Title: Homo sapiens FCRL5 Fc receptor-like protein 5

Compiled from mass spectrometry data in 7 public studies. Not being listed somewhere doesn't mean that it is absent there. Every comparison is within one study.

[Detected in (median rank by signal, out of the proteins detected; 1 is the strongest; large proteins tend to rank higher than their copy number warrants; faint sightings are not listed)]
• lung | rank 5600 of 8800 (1 study)

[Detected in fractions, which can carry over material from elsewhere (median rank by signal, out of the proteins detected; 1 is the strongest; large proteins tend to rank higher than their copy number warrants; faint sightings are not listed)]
• plasma cells, cell surface | rank 350 of 3500 (1 study)
• blood plasma, depleted of abundant proteins | rank 690 of 2600 (2 studies, 530 to 840)

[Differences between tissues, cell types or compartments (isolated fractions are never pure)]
• Homo sapiens blood plasma | extracellular vesicles vs neat plasma | 2.1x lower (n=2, technical repeats)

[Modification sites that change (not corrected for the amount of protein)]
• Y924 phosphotyrosine (Q96RD9): human TMD8 lymphoma cells expressing BTK | pirtobrutinib vs DMSO in wild-type BTK cells | 2.6x higher (n=2)
• Y924 phosphotyrosine (Q96RD9): human TMD8 lymphoma cells expressing BTK | pirtobrutinib vs DMSO in BTK L528W cells | 1.7x higher (n=3)
• Y924 tyrosine phosphorylation (Q96RD9): human TMD8 B-cell lymphoma cells expressing analog-sensitive CSK-T266G | 3-IB-PP1 (15 min) vs DMSO | 2.8x higher (n=2)
• Y924 tyrosine phosphorylation (Q96RD9): human TMD8 B-cell lymphoma cells expressing analog-sensitive CSK-T266G | 3-IB-PP1 (120 min) vs DMSO | 1.5x higher (n=2)
• Y924 tyrosine phosphorylation (Q96RD9): human TMD8 B-cell lymphoma cells | CSK inhibitor (15 min) vs DMSO | 2.7x higher (n=3)
• Y924 tyrosine phosphorylation (Q96RD9): human TMD8 B-cell lymphoma cells | CSK inhibitor (120 min) vs DMSO | 1.9x higher (n=3)
• Y954 phosphotyrosine (Q96RD9): human TMD8 lymphoma cells expressing BTK | pirtobrutinib vs DMSO in wild-type BTK cells | 2.8x higher (n=2)
• Y954 phosphotyrosine (Q96RD9): human TMD8 lymphoma cells expressing BTK | pirtobrutinib vs DMSO in BTK L528W cells | 1.7x higher (n=3)
• Y954 tyrosine phosphorylation (Q96RD9): human TMD8 B-cell lymphoma cells expressing analog-sensitive CSK-T266G | 3-IB-PP1 (15 min) vs DMSO | 3.1x higher (n=2)
• Y954 tyrosine phosphorylation (Q96RD9): human TMD8 B-cell lymphoma cells expressing analog-sensitive CSK-T266G | 3-IB-PP1 (120 min) vs DMSO | 1.8x higher (n=2)
• Y954 tyrosine phosphorylation (Q96RD9): human TMD8 B-cell lymphoma cells | CSK inhibitor (15 min) vs DMSO | 4.4x higher (n=3)
• Y954 tyrosine phosphorylation (Q96RD9): human TMD8 B-cell lymphoma cells | CSK inhibitor (120 min) vs DMSO | 2.4x higher (n=3)